# PE O-34:4

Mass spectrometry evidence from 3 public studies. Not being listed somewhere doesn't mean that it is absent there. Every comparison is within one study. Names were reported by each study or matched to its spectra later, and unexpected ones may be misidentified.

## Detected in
  brain organoids (Homo sapiens): 1 study
  mPDAC1 cells (Mus musculus): 1 study
  pancreatic cancer cells (Mus musculus): 1 study

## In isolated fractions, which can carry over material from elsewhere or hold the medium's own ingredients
  corpus luteum, lipid droplets (Bos taurus): 1 study

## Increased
  mouse pancreatic ductal adenocarcinoma mPDAC1 cells cultured in RPMI; alpha-eleostearic acid (50 uM, 24 h) vs vehicle, in RPMI: 10× (n=3)
  mouse pancreatic ductal adenocarcinoma mPDAC1 cells cultured in tumor interstitial fluid medium (TIFM); alpha-eleostearic acid (50 uM, 24 h) vs vehicle, in TIFM: 4.4× (n=3)
  mouse pancreatic ductal adenocarcinoma mPDAC1 cells cultured in TIFM supplemented with arginine (1.149 mM); alpha-eleostearic acid (50 uM, 24 h) vs vehicle, in TIFM plus arginine: 10× (n=3)
  mouse mPDAC1 pancreatic cancer cells cultured in TIFM (tumor interstitial fluid medium); tung oil-BSA vs fatty acid-free BSA, cells in TIFM: 2.4× (n=3)

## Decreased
  human iPSC-derived brain organoids; PTEN and TP53 knockout vs wild type, both 1 month old: 2.2× (n=5)
  KrasG12D; Trp53-null mouse pancreatic ductal adenocarcinoma cells (mPDAC1) cultured in TIFM supplemented with 1.149 mM arginine vs KrasG12D; Trp53-null mouse pancreatic ductal adenocarcinoma cells (mPDAC1) cultured in TIFM; arginine supplementation (1.149 mM) vs none, in TIFM with lipid-replete serum: 2× (n=3)